**Epididymis luminal protein 117 (HEL117) in Homo sapiens**

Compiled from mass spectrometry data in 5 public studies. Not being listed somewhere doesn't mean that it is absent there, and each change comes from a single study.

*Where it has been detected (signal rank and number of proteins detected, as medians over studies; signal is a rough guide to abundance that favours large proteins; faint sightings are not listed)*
* craniopharyngioma — rank 1600 of 5300 (1 study)
* blood platelets — rank 1800 of 4100 (1 study)
* AML cells — rank 2500 of 5700 (1 study)
* coronary artery smooth muscle cells — rank 2000 of 3600 (2 studies, 1900 to 2200)